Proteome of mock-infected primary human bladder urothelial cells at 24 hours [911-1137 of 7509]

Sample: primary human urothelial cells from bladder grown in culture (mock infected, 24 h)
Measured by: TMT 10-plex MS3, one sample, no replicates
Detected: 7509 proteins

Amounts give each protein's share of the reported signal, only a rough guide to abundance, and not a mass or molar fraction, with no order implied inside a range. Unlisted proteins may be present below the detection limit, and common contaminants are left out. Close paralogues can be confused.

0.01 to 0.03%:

| Symbol | Protein |
| --- | --- |
| ACAT1 | Acetyl-CoA acetyltransferase, mitochondrial |
| ACO1 | Cytoplasmic aconitate hydratase |
| AHSA1 | Activator of 90 kDa heat shock protein ATPase homolog 1 |
| ALDH3A2 | Aldehyde dehydrogenase family 3 member A2 |
| ALDH7A1 | Alpha-aminoadipic semialdehyde dehydrogenase |
| ANGPTL4 | Angiopoietin-related protein 4 |
| ANK3 | Ankyrin-3 |
| ANXA11 | Annexin A11 |
| ANXA6 | Annexin A6 |
| ANXA7 | Annexin A7 |
| AP2M1 | AP-2 complex subunit mu |
| APEH | Acylamino-acid-releasing enzyme |
| API5 | Apoptosis inhibitor 5 |
| ASH2L | Set1/Ash2 histone methyltransferase complex subunit ASH2 |
| ASPH | Aspartyl/asparaginyl beta-hydroxylase |
| ATL3 | Atlastin-3 |
| ATP2B1 | Plasma membrane calcium-transporting ATPase 1 |
| BAIAP2L1 | BAR/IMD domain-containing adapter protein 2-like 1 |
| BASP1 | Brain acid soluble protein 1 |
| BCR | Breakpoint cluster region protein |
| BLVRB | Flavin reductase (NADPH) |
| BRD4 | Bromodomain-containing protein 4 |
| CA2 | Carbonic anhydrase 2 |
| CALU | Calumenin |
| CAPRIN1 | Caprin-1 |
| CARMIL1 | F-actin-uncapping protein LRRC16A |
| CASK | Peripheral plasma membrane protein CASK |
| CBS | Cystathionine beta-synthase |
| CBX3 | Chromobox protein homolog 3 |
| CC2D1A | Coiled-coil and C2 domain-containing protein 1A |
| CCDC47 | PAT complex subunit CCDC47 |
| CDK11B | Cyclin-dependent kinase 11B |
| CENPF | Centromere protein F |
| CEP170 | Centrosomal protein of 170 kDa |
| CHD1 | Chromodomain-helicase-DNA-binding protein 1 |
| CHMP2A | Charged multivesicular body protein 2a |
| CLPX | ATP-dependent clpX-like chaperone, mitochondrial |
| COG4 | Conserved oligomeric Golgi complex subunit 4 |
| COPS4 | COP9 signalosome complex subunit 4 |
| CUL3 | Cullin-3 |
| DBN1 | Drebrin |
| DBNL | Drebrin-like protein |
| DDT | D-dopachrome decarboxylase |
| DHX29 | ATP-dependent RNA helicase DHX29 |
| DKC1 | H/ACA ribonucleoprotein complex subunit DKC1 |
| DNAJC7 | DnaJ homolog subfamily C member 7 |
| DNMT1 | DNA (cytosine-5)-methyltransferase 1 |
| DNTTIP2 | Deoxynucleotidyltransferase terminal-interacting protein 2 |
| DOCK7 | Dedicator of cytokinesis protein 7 |
| DPYSL3 | Dihydropyrimidinase-related protein 3 |
| DSG2 | Desmoglein-2 |
| DYNC1I2 | Cytoplasmic dynein 1 intermediate chain 2 |
| EEF1B2 | Elongation factor 1-beta |
| EHBP1L1 | EH domain-binding protein 1-like protein 1 |
| EHD2 | EH domain-containing protein 2 |
| EIF2AK2 | Interferon-induced, double-stranded RNA-activated protein kinase |
| EIF3J | Eukaryotic translation initiation factor 3 subunit J |
| EIF4E | Eukaryotic translation initiation factor 4E |
| EIF4G3 | Eukaryotic translation initiation factor 4 gamma 3 |
| EIF4H | Eukaryotic translation initiation factor 4H |
| EIF5A | Eukaryotic translation initiation factor 5A-1 |
| EMC1 | ER membrane protein complex subunit 1 |
| EML4 | Echinoderm microtubule-associated protein-like 4 |
| ENSA | Alpha-endosulfine |
| EPS15L1 | Epidermal growth factor receptor substrate 15-like 1 |
| ERAP1 | Endoplasmic reticulum aminopeptidase 1 |
| ERLIN2 | Erlin-2 |
| ERP29 | Endoplasmic reticulum resident protein 29 |
| ESRP1 | Epithelial splicing regulatory protein 1 |
| EXOC7 | Exocyst complex component 7 |
| FARSA | Phenylalanine--tRNA ligase alpha subunit |
| FBL | rRNA 2'-O-methyltransferase fibrillarin |
| FDPS | Farnesyl pyrophosphate synthase |
| G3BP2 | Ras GTPase-activating protein-binding protein 2 |
| GCC2 | GRIP and coiled-coil domain-containing protein 2 |
| GFM1 | Elongation factor G, mitochondrial |
| GNB2 | Guanine nucleotide-binding protein G(I)/G(S)/G(T) subunit beta-2 |
| GNL3 | Guanine nucleotide-binding protein-like 3 |
| GOLGA2 | Golgin subfamily A member 2 |
| GOPC | Golgi-associated PDZ and coiled-coil motif-containing protein |
| GPATCH8 | G patch domain-containing protein 8 |
| GRIPAP1 | GRIP1-associated protein 1 |
| GRPEL1 | GrpE protein homolog 1, mitochondrial |
| GSDME | Gasdermin-E |
| GSTO1 | Glutathione S-transferase omega-1 |
| HADH | Hydroxyacyl-coenzyme A dehydrogenase, mitochondrial |
| HERC2 | E3 ubiquitin-protein ligase HERC2 |
| HNRNPDL | Heterogeneous nuclear ribonucleoprotein D-like |
| HOOK3 | Protein Hook homolog 3 |
| HP1BP3 | Heterochromatin protein 1-binding protein 3 |
| HSPE1 | 10 kDa heat shock protein, mitochondrial |
| HTATSF1 | 17S U2 SnRNP complex component HTATSF1 |
| IDH3B | Isocitrate dehydrogenase [NAD] subunit beta, mitochondrial |
| INTS1 | Integrator complex subunit 1 |
| ITPR2 | Inositol 1,4,5-trisphosphate-gated calcium channel ITPR2 |
| KDM3B | Lysine-specific demethylase 3B |
| KPNA3 | Importin subunit alpha-4 |
| LDLR | Low-density lipoprotein receptor |
| LEMD3 | Inner nuclear membrane protein Man1 |
| LRSAM1 | E3 ubiquitin-protein ligase LRSAM1 |
| MAN2A1 | Alpha-mannosidase 2 |
| MAP2K3 | Dual specificity mitogen-activated protein kinase kinase 3 |
| MAP7D1 | MAP7 domain-containing protein 1 |
| MAPK1 | Mitogen-activated protein kinase 1 |
| MCM2 | DNA replication licensing factor MCM2 |
| MCM4 | DNA replication licensing factor MCM4 |
| MDC1 | Mediator of DNA damage checkpoint protein 1 |
| MEAK7 | MTOR-associated protein MEAK7 |
| METAP1 | Methionine aminopeptidase 1 |
| MIF | Macrophage migration inhibitory factor |
| MYDGF | Myeloid-derived growth factor |
| MYH11 | Myosin-11 |
| NAPG | Gamma-soluble NSF attachment protein |
| NEMF | Ribosome quality control complex subunit NEMF |
| NNT | NAD(P) transhydrogenase, mitochondrial |
| NOL8 | Nucleolar protein 8 |
| NOP14 | Nucleolar protein 14 |
| NSDHL | Sterol-4-alpha-carboxylate 3-dehydrogenase, decarboxylating |
| NT5E | 5'-nucleotidase |
| NUP133 | Nuclear pore complex protein Nup133 |
| NUP155 | Nuclear pore complex protein Nup155 |
| NUP50 | Nuclear pore complex protein Nup50 |
| OCRL | Inositol polyphosphate 5-phosphatase OCRL |
| OSBP | Oxysterol-binding protein 1 |
| PAK4 | Serine/threonine-protein kinase PAK 4 |
| PAPOLA | Poly(A) polymerase alpha |
| PCM1 | Pericentriolar material 1 protein |
| PDLIM7 | PDZ and LIM domain protein 7 |
| PDZD8 | PDZ domain-containing protein 8 |
| PES1 | Pescadillo homolog |
| PHB1 | Prohibitin 1 |
| PIK3C2A | Phosphatidylinositol 4-phosphate 3-kinase C2 domain-containing subunit alpha |
| PIR | Pirin |
| PLAA | Phospholipase A-2-activating protein |
| PNPT1 | Polyribonucleotide nucleotidyltransferase 1, mitochondrial |
| POGZ | Pogo transposable element with ZNF domain |
| POLDIP3 | Polymerase delta-interacting protein 3 |
| POLR1B | DNA-directed RNA polymerase I subunit RPA2 |
| POLR1C | DNA-directed RNA polymerases I and III subunit RPAC1 |
| PPA2 | Inorganic pyrophosphatase 2, mitochondrial |
| PPID | Peptidyl-prolyl cis-trans isomerase D |
| PPP2R2A | Serine/threonine-protein phosphatase 2A 55 kDa regulatory subunit B alpha isoform |
| PPP5C | Serine/threonine-protein phosphatase 5 |
| PRKAA1 | 5'-AMP-activated protein kinase catalytic subunit alpha-1 |
| PRKAR2A | cAMP-dependent protein kinase type II-alpha regulatory subunit |
| PRMT5 | Protein arginine N-methyltransferase 5 |
| PRRC2B | Protein PRRC2B |
| PSMB1 | Proteasome subunit beta type-1 |
| PSMC6 | 26S proteasome regulatory subunit 10B |
| PTPN1 | Tyrosine-protein phosphatase non-receptor type 1 |
| PTPN23 | Tyrosine-protein phosphatase non-receptor type 23 |
| PUM3 | Pumilio homolog 3 |
| RAB11FIP1 | Rab11 family-interacting protein 1 |
| RAB11FIP5 | Rab11 family-interacting protein 5 |
| RAC1 | Ras-related C3 botulinum toxin substrate 1 |
| RAD23B | UV excision repair protein RAD23 homolog B |
| RALB | Ras-related protein Ral-B |
| RAP1GDS1 | Rap1 GTPase-GDP dissociation stimulator 1 |
| RBBP4 | Histone-binding protein RBBP4 |
| RBM14 | RNA-binding protein 14 |
| RBM28 | RNA-binding protein 28 |
| RFC5 | Replication factor C subunit 5 |
| RNF40 | E3 ubiquitin-protein ligase BRE1B |
| RPL15 | Large ribosomal subunit protein eL15 |
| RPL18 | 60S ribosomal protein L18 |
| RPLP2 | Large ribosomal subunit protein P2 |
| RPS18 | Small ribosomal subunit protein uS13 |
| RPS21 | Small ribosomal subunit protein eS21 |
| RPSA | Small ribosomal subunit protein uS2 |
| RRP1B | Ribosomal RNA processing protein 1 homolog B |
| RSF1 | Remodeling and spacing factor 1 |
| RTN4 | Reticulon-4 |
| SACM1L | Phosphatidylinositol-3-phosphatase SAC1 |
| SAFB2 | Scaffold attachment factor B2 |
| SAR1B | Small COPII coat GTPase SAR1B |
| SART1 | U4/U6.U5 tri-snRNP-associated protein 1 |
| SCP2 | Sterol carrier protein 2 |
| SDHA | Succinate dehydrogenase [ubiquinone] flavoprotein subunit, mitochondrial |
| SEC14L2 | SEC14-like protein 2 |
| SERPINB6 | Serpin B6 |
| SET | Protein SET |
| SETX | Probable helicase senataxin |
| SH3GL1 | Endophilin-A2 |
| SH3PXD2B | SH3 and PX domain-containing protein 2B |
| SNRPA1 | U2 small nuclear ribonucleoprotein A' |
| SPTBN2 | Spectrin beta chain, non-erythrocytic 2 |
| SRP54 | Signal recognition particle subunit SRP54 |
| SRP9 | Signal recognition particle 9 kDa protein |
| SSH3 | Protein phosphatase Slingshot homolog 3 |
| STK10 | Serine/threonine-protein kinase 10 |
| STK24 | Serine/threonine-protein kinase 24 |
| STOM | Stomatin |
| STXBP2 | Syntaxin-binding protein 2 |
| SUCLA2 | Succinate--CoA ligase [ADP-forming] subunit beta, mitochondrial |
| SUPT5H | Transcription elongation factor SPT5 |
| TACC2 | Transforming acidic coiled-coil-containing protein 2 |
| TASOR | Protein TASOR |
| TBCA | Tubulin-specific chaperone A |
| TCEA1 | Transcription elongation factor A protein 1 |
| THOC2 | THO complex subunit 2 |
| THOP1 | Thimet oligopeptidase |
| TNS4 | Tensin-4 |
| TOP2A | DNA topoisomerase 2-alpha |
| TRIOBP | TRIO and F-actin-binding protein |
| TRIP4 | Activating signal cointegrator 1 |
| TRMT10C | tRNA methyltransferase 10 homolog C |
| TRRAP | Transformation/transcription domain-associated protein |
| TSR1 | Pre-rRNA-processing protein TSR1 homolog |
| TTC1 | Tetratricopeptide repeat protein 1 |
| TXNDC5 | Thioredoxin domain-containing protein 5 |
| UBE3A | Ubiquitin-protein ligase E3A |
| USP15 | Ubiquitin carboxyl-terminal hydrolase 15 |
| USP24 | Ubiquitin carboxyl-terminal hydrolase 24 |
| USP4 | Ubiquitin carboxyl-terminal hydrolase 4 |
| USP47 | Ubiquitin carboxyl-terminal hydrolase 47 |
| VASP | Vasodilator-stimulated phosphoprotein |
| VCPIP1 | Deubiquitinating protein VCPIP1 |
| VLDLR | Very low-density lipoprotein receptor |
| VPS11 | Vacuolar protein sorting-associated protein 11 homolog |
| WASHC5 | WASH complex subunit 5 |
| XRN1 | 5'-3' exoribonuclease 1 |
| YBX1 | Y-box-binding protein 1 |
| YBX3 | Y-box-binding protein 3 |
| YWHAB | 14-3-3 protein beta/alpha |
| ZC3H15 | Zinc finger CCCH domain-containing protein 15 |
| ZFR | Zinc finger RNA-binding protein |
| ZNF622 | Cytoplasmic 60S subunit biogenesis factor ZNF622 |